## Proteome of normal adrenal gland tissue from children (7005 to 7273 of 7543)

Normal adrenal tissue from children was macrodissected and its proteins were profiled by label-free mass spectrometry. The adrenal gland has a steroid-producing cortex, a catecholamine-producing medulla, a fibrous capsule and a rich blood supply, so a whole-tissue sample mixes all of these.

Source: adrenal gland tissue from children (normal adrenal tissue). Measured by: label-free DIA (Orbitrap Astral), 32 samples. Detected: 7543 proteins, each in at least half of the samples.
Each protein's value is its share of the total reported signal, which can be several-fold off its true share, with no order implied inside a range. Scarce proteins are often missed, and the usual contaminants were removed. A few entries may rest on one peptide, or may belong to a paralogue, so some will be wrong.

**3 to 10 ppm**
gene name	accession	protein
ABCA3	Q99758	Phospholipid-transporting ATPase ABCA3
ABCB9	Q9NP78	ABC-type oligopeptide transporter ABCB9
ABHD17A	Q96GS6	Alpha/beta hydrolase domain-containing protein 17A
ABL2	P42684	Tyrosine-protein kinase ABL2
ACTR6	Q9GZN1	Actin-related protein 6
AGPAT4	Q9NRZ5	1-acyl-sn-glycerol-3-phosphate acyltransferase delta
AIF1	P55008	Allograft inflammatory factor 1
AKTIP	Q9H8T0	AKT-interacting protein
ALAS1	P13196	5-aminolevulinate synthase, non-specific, mitochondrial
ALG6	Q9Y672	Dolichyl pyrophosphate Man9GlcNAc2 alpha-1,3-glucosyltransferase
AMOT	Q4VCS5	Angiomotin
ANKIB1	Q9P2G1	Ankyrin repeat and IBR domain-containing protein 1
ANKRD28	O15084	Serine/threonine-protein phosphatase 6 regulatory ankyrin repeat subunit A
ANKRD50	Q9ULJ7	Ankyrin repeat domain-containing protein 50
ARFRP1	Q13795	ADP-ribosylation factor-related protein 1
ARHGAP24	Q8N264	Rho GTPase-activating protein 24
ARHGAP44	Q17R89	Rho GTPase-activating protein 44
ARMC5	Q96C12	Armadillo repeat-containing protein 5
ARNT	P27540	Aryl hydrocarbon receptor nuclear translocator
ATF2	P15336	Cyclic AMP-dependent transcription factor ATF-2
ATF7	P17544	Cyclic AMP-dependent transcription factor ATF-7
ATN1	P54259	Atrophin-1
BAG4	O95429	BAG family molecular chaperone regulator 4
BCOR	Q6W2J9	BCL-6 corepressor
BLZF1	Q9H2G9	Golgin-45
BRMS1	Q9HCU9	Breast cancer metastasis-suppressor 1
C3orf38	Q5JPI3	Uncharacterized protein C3orf38
C9orf72	Q96LT7	Guanine nucleotide exchange factor C9orf72
CA13	Q8N1Q1	Carbonic anhydrase 13
CABLES1	Q8TDN4	CDK5 and ABL1 enzyme substrate 1
CACNA1H	O95180	Voltage-dependent T-type calcium channel subunit alpha-1H
CADPS	Q9ULU8	Calcium-dependent secretion activator 1
CALCOCO2	Q13137	Calcium-binding and coiled-coil domain-containing protein 2
CALCRL	Q16602	Calcitonin gene-related peptide type 1 receptor
CARD6	Q9BX69	Caspase recruitment domain-containing protein 6
CBLL1	Q75N03	E3 ubiquitin-protein ligase Hakai
CBY1	Q9Y3M2	Protein chibby homolog 1
CCDC110	Q8TBZ0	Coiled-coil domain-containing protein 110
CCDC117	Q8IWD4	Coiled-coil domain-containing protein 117
CCDC141	Q6ZP82	Coiled-coil domain-containing protein 141
CCDC97	Q96F63	Coiled-coil domain-containing protein 97
CCNDBP1	O95273	Cyclin-D1-binding protein 1
CCNK	O75909	Cyclin-K
CCNL1	Q9UK58	Cyclin-L1
CCNT1	O60563	Cyclin-T1
CCR1	P32246	C-C chemokine receptor type 1
CD300A	Q9UGN4	CMRF35-like molecule 8
CETN3	O15182	Centrin-3
CHD1	O14646	Chromodomain-helicase-DNA-binding protein 1
CHEK2	O96017	Serine/threonine-protein kinase Chk2
CHL1	O00533	Neural cell adhesion molecule L1-like protein
CHST12	Q9NRB3	Carbohydrate sulfotransferase 12
CIAO2B	Q9Y3D0	Cytosolic iron-sulfur assembly component 2B
CMTR2	Q8IYT2	Cap-specific mRNA (nucleoside-2'-O-)-methyltransferase 2
CNNM4	Q6P4Q7	Metal transporter CNNM4
CNOT11	Q9UKZ1	CCR4-NOT transcription complex subunit 11
COL4A6	Q14031	Collagen alpha-6(IV) chain
COPZ2	Q9P299	Coatomer subunit zeta-2
CRELD2	Q6UXH1	Protein disulfide isomerase CRELD2
CRYBG1	Q9Y4K1	Beta/gamma crystallin domain-containing protein 1
CSGALNACT2	Q8N6G5	Chondroitin sulfate N-acetylgalactosaminyltransferase 2
CTDSP1	Q9GZU7	Carboxy-terminal domain RNA polymerase II polypeptide A small phosphatase 1
CTDSPL	O15194	CTD small phosphatase-like protein
CUSTOS	Q96C57	Protein CUSTOS
CYP2U1	Q7Z449	Cytochrome P450 2U1
DFFB	O76075	DNA fragmentation factor subunit beta
DGKZ	Q13574	Diacylglycerol kinase zeta
DHX32	Q7L7V1	Putative pre-mRNA-splicing factor ATP-dependent RNA helicase DHX32
DIP2C	Q9Y2E4	Disco-interacting protein 2 homolog C
DNAAF10	Q96MX6	Dynein axonemal assembly factor 10
DNAJB14	Q8TBM8	DnaJ homolog subfamily B member 14
DNASE1L1	P49184	Deoxyribonuclease-1-like 1
DXO	O77932	Decapping and exoribonuclease protein
EBF2	Q9HAK2	Transcription factor COE2
ECD	O95905	Protein ecdysoneless homolog
EEF1AKMT2	Q5JPI9	EEF1A lysine methyltransferase 2
EFCAB7	A8K855	EF-hand calcium-binding domain-containing protein 7
ELAVL2	Q12926	ELAV-like protein 2
ENTPD2	Q9Y5L3	Ectonucleoside triphosphate diphosphohydrolase 2
EPSTI1	Q96J88	Epithelial-stromal interaction protein 1
ERVK3-1	B3KNS4	Endogenous retrovirus group K3 member 1
ESF1	Q9H501	ESF1 homolog
EXT1	Q16394	Exostosin-1
FASTKD1	Q53R41	FAST kinase domain-containing protein 1, mitochondrial
FBXO2	Q9UK22	F-box only protein 2
FBXO30	Q8TB52	F-box only protein 30
FBXO9	Q9UK97	F-box only protein 9
FGL2	Q14314	Fibroleukin
FICD	Q9BVA6	Protein adenylyltransferase FICD
FOXO3	O43524	Forkhead box protein O3
GON7	Q9BXV9	EKC/KEOPS complex subunit GON7
GPRC5B	Q9NZH0	G-protein coupled receptor family C group 5 member B
GRK5	P34947	G protein-coupled receptor kinase 5
GSTA2	P09210	Glutathione S-transferase A2
GTF2E2	P29084	Transcription initiation factor IIE subunit beta
GTF2H1	P32780	General transcription factor IIH subunit 1
HACL1	Q9UJ83	2-hydroxyacyl-CoA lyase 1
HDAC3	O15379	Histone deacetylase 3
HIGD2A	Q9BW72	HIG1 domain family member 2A, mitochondrial
HPS3	Q969F9	BLOC-2 complex member HPS3
HPSE	Q9Y251	Heparanase
HYAL1	Q12794	Hyaluronidase-1
IL17RA	Q96F46	Interleukin-17 receptor A
IL4I1	Q96RQ9	L-amino-acid oxidase
ING2	Q9H160	Inhibitor of growth protein 2
INPP5F	Q9Y2H2	Phosphatidylinositide phosphatase SAC2
ISG20	Q96AZ6	Interferon-stimulated gene 20 kDa protein
ITPKB	P27987	Inositol-trisphosphate 3-kinase B
JOSD1	Q15040	Josephin-1
JUN	P05412	Transcription factor Jun
KANSL3	Q9P2N6	KAT8 regulatory NSL complex subunit 3
KAT14	Q9H8E8	Cysteine-rich protein 2-binding protein
KATNB1	Q9BVA0	Katanin p80 WD40 repeat-containing subunit B1
KBTBD4	Q9NVX7	Kelch repeat and BTB domain-containing protein 4
KCMF1	Q9P0J7	E3 ubiquitin-protein ligase KCMF1
KCT2	Q8NC54	Keratinocyte-associated transmembrane protein 2
KCTD2	Q14681	BTB/POZ domain-containing protein KCTD2
KLHL5	Q96PQ7	Kelch-like protein 5
LDOC1	O95751	Protein LDOC1
LIPT1	Q9Y234	Lipoyl amidotransferase LIPT1, mitochondrial
LIPT2	A6NK58	Octanoyl-[acyl-carrier-protein]:protein N-octanoyltransferase LIPT2, mitochondrial
LMBRD2	Q68DH5	G-protein coupled receptor-associated protein LMBRD2
LPIN3	Q9BQK8	Phosphatidate phosphatase LPIN3
LRRC25	Q8N386	Leucine-rich repeat-containing protein 25
LRRC4B	Q9NT99	Leucine-rich repeat-containing protein 4B
LTBP3	Q9NS15	Latent-transforming growth factor beta-binding protein 3
LZTR1	Q8N653	Leucine-zipper-like transcriptional regulator 1
MACROD2	A1Z1Q3	ADP-ribose glycohydrolase MACROD2
MAP1LC3B2/MAP1LC3B	A6NCE7	Microtubule-associated protein 1 light chain 3 beta 2
MAPK8	P45983	Mitogen-activated protein kinase 8
MBOAT2	Q6ZWT7	Membrane-bound glycerophospholipid O-acyltransferase 2
MCOLN3	Q8TDD5	Mucolipin-3
MED20	Q9H944	Mediator of RNA polymerase II transcription subunit 20
MGA	Q8IWI9	MAX gene-associated protein
MLKL	Q8NB16	Mixed lineage kinase domain-like protein
MMP15	P51511	Matrix metalloproteinase-15
MRM2	Q9UI43	rRNA methyltransferase 2, mitochondrial
MSR1	P21757	Macrophage scavenger receptor types I and II
MT-CO3	P00414	Cytochrome c oxidase subunit 3
MTARC1	Q5VT66	Mitochondrial amidoxime-reducing component 1
MYO9A	B2RTY4	Unconventional myosin-IXa
NACC2	Q96BF6	Nucleus accumbens-associated protein 2
NECTIN3	Q9NQS3	Nectin-3
NEK5	Q6P3R8	Serine/threonine-protein kinase Nek5
NGDN	Q8NEJ9	Neuroguidin
NPR3	P17342	Atrial natriuretic peptide receptor 3
NR0B1	P51843	Nuclear receptor subfamily 0 group B member 1
NUP42	O15504	Nucleoporin NUP42
OCC1	Q8TAD7	Overexpressed in colon carcinoma 1 protein
OGFOD3	Q6PK18	2-oxoglutarate and iron-dependent oxygenase domain-containing protein 3
OPN1SW	P03999	Short-wave-sensitive opsin 1
ORC3	Q9UBD5	Origin recognition complex subunit 3
PABPC4L	P0CB38	Polyadenylate-binding protein 4-like
PCDH19	Q8TAB3	Protocadherin-19
PCDH7	O60245	Protocadherin-7
PCDHA9	Q9Y5H5	Protocadherin alpha-9
PCDHGC3	Q9UN70	Protocadherin gamma-C3
PCMTD2	Q9NV79	Protein-L-isoaspartate O-methyltransferase domain-containing protein 2
PCNX3	Q9H6A9	Pecanex-like protein 3
PDE1A	P54750	Dual specificity calcium/calmodulin-dependent 3',5'-cyclic nucleotide phosphodiesterase 1A
PEX10	O60683	Peroxisome biogenesis factor 10
PEX3	P56589	Peroxisomal biogenesis factor 3
PHAF1	Q9BSU1	Phagosome assembly factor 1
PHC2	Q8IXK0	Polyhomeotic-like protein 2
PHF12	Q96QT6	PHD finger protein 12
PHF21A	Q96BD5	PHD finger protein 21A
PI4K2B	Q8TCG2	Phosphatidylinositol 4-kinase type 2-beta
PLCB4	Q15147	1-phosphatidylinositol 4,5-bisphosphate phosphodiesterase beta-4
PLEKHA7	Q6IQ23	Pleckstrin homology domain-containing family A member 7
PLPP1	O14494	Phospholipid phosphatase 1
PNISR	Q8TF01	Arginine/serine-rich protein PNISR
POLR1G	O15446	DNA-directed RNA polymerase I subunit RPA34
POMT2	Q9UKY4	Protein O-mannosyl-transferase 2
POP5	Q969H6	Ribonuclease P/MRP protein subunit POP5
PPP1R37	O75864	Protein phosphatase 1 regulatory subunit 37
PPT2	Q9UMR5	Lysosomal thioesterase PPT2
PRG4	Q92954	Proteoglycan 4
PRKCB	P05771	Protein kinase C beta type
PROZ	P22891	Vitamin K-dependent protein Z
PXYLP1	Q8TE99	2-phosphoxylose phosphatase 1
RAB3C	Q96E17	Ras-related protein Rab-3C
RABGAP1L	Q5R372	Rab GTPase-activating protein 1-like
RAP2A	P10114	Ras-related protein Rap-2a
RAVER2	Q9HCJ3	Ribonucleoprotein PTB-binding 2
RC3H2	Q9HBD1	Roquin-2
RCAN1	P53805	Calcipressin-1
RCSD1	Q6JBY9	CapZ-interacting protein
RECQL5	O94762	ATP-dependent DNA helicase Q5
RELN	P78509	Reelin
REM1	O75628	GTP-binding protein REM 1
RHBDF1	Q96CC6	Inactive rhomboid protein 1
RNF169	Q8NCN4	E3 ubiquitin-protein ligase RNF169
RNF216	Q9NWF9	E3 ubiquitin-protein ligase RNF216
RNF220	Q5VTB9	E3 ubiquitin-protein ligase RNF220
ROGDI	Q9GZN7	Protein rogdi homolog
ROS1	P08922	Proto-oncogene tyrosine-protein kinase ROS
RPL19	P84098	Large ribosomal subunit protein eL19
RSBN1L	Q6PCB5	Lysine-specific demethylase RSBN1L
RTKN	Q9BST9	Rhotekin
S100B	P04271	Protein S100-B
SEMA6A	Q9H2E6	Semaphorin-6A
SESN2	P58004	Sestrin-2
SETD2	Q9BYW2	Histone-lysine N-methyltransferase SETD2
SETDB1	Q15047	Histone-lysine N-methyltransferase SETDB1
SFT2D2	O95562	Vesicle transport protein SFT2B
SH3BP2	P78314	SH3 domain-binding protein 2
SLC16A7	O60669	Monocarboxylate transporter 2
SLC25A35	Q3KQZ1	Solute carrier family 25 member 35
SLC2A13	Q96QE2	Proton myo-inositol cotransporter
SLC2A3	P11169	Solute carrier family 2, facilitated glucose transporter member 3
SLC35A1	P78382	CMP-sialic acid transporter
SLC35C2	Q9NQQ7	Solute carrier family 35 member C2
SLC5A6	Q9Y289	Sodium-dependent multivitamin transporter
SLC9A6	Q92581	Sodium/hydrogen exchanger 6
SLF2	Q8IX21	SMC5-SMC6 complex localization factor protein 2
SMIM7	Q9BQ49	Small integral membrane protein 7
SMNDC1	O75940	Survival of motor neuron-related-splicing factor 30
SNAP25	P60880	Synaptosomal-associated protein 25
SP110	Q9HB58	Sp110 nuclear body protein
SPINDOC	Q9BUA3	Spindlin interactor and repressor of chromatin-binding protein
SPTY2D1	Q68D10	Protein SPT2 homolog
SRGAP1	Q7Z6B7	SLIT-ROBO Rho GTPase-activating protein 1
STIM2	Q9P246	Stromal interaction molecule 2
SUPT7L	O94864	STAGA complex 65 subunit gamma
SUSD6	Q92537	Sushi domain-containing protein 6
SVEP1	Q4LDE5	Sushi, von Willebrand factor type A, EGF and pentraxin domain-containing protein 1
TBC1D32	Q96NH3	Protein broad-minded
TEC	P42680	Tyrosine-protein kinase Tec
TENT2	Q6PIY7	Poly(A) RNA polymerase GLD2
TFAP4	Q01664	Transcription factor AP-4
THADA	Q6YHU6	tRNA (32-2'-O)-methyltransferase regulator THADA
TIMP2	P16035	Metalloproteinase inhibitor 2
TLK1	Q9UKI8	Serine/threonine-protein kinase tousled-like 1
TMEM135	Q86UB9	Transmembrane protein 135
TMEM175	Q9BSA9	Endosomal/lysosomal proton channel TMEM175
TMEM200A	Q86VY9	Transmembrane protein 200A
TMEM219	Q86XT9	Insulin-like growth factor-binding protein 3 receptor
TMEM63B	Q5T3F8	Mechanosensitive cation channel TMEM63B
TRAF1	Q13077	TNF receptor-associated factor 1
TRAPPC13	A5PLN9	Trafficking protein particle complex subunit 13
TRIL	Q7L0X0	TLR4 interactor with leucine rich repeats
TSPAN8	P19075	Tetraspanin-8
TTC17	Q96AE7	Tetratricopeptide repeat protein 17
TTC3	P53804	E3 ubiquitin-protein ligase TTC3
TUBGCP5	Q96RT8	Gamma-tubulin complex component 5
TXNDC11	Q6PKC3	Thioredoxin domain-containing protein 11
UBL7	Q96S82	Ubiquitin-like protein 7
UBXN2B	Q14CS0	UBX domain-containing protein 2B
UCK2	Q9BZX2	Uridine-cytidine kinase 2
UXS1	Q8NBZ7	UDP-glucuronic acid decarboxylase 1
VASH1	Q7L8A9	Tubulinyl-Tyr carboxypeptidase 1
VGLL4	Q14135	Transcription cofactor vestigial-like protein 4
VPS13B	Q7Z7G8	Intermembrane lipid transfer protein VPS13B
VPS54	Q9P1Q0	Vacuolar protein sorting-associated protein 54
VRK3	Q8IV63	Serine/threonine-protein kinase VRK3
WASHC3	Q9Y3C0	WASH complex subunit 3
WDR19	Q8NEZ3	WD repeat-containing protein 19
WDR4	P57081	tRNA (guanine-N(7)-)-methyltransferase non-catalytic subunit WDR4
WDSUB1	Q8N9V3	WD repeat, SAM and U-box domain-containing protein 1
WNT11	O96014	Protein Wnt-11
XYLB	O75191	Xylulose kinase
YIPF1	Q9Y548	Protein YIPF1
ZCCHC10	Q8TBK6	Zinc finger CCHC domain-containing protein 10
ZDHHC17	Q8IUH5	Palmitoyltransferase ZDHHC17
ZDHHC6	Q9H6R6	Palmitoyltransferase ZDHHC6
ZEB1	P37275	Zinc finger E-box-binding homeobox 1
ZFHX4	Q86UP3	Zinc finger homeobox protein 4
ZNF131	P52739	Zinc finger protein 131
ZNF703	Q9H7S9	Zinc finger protein 703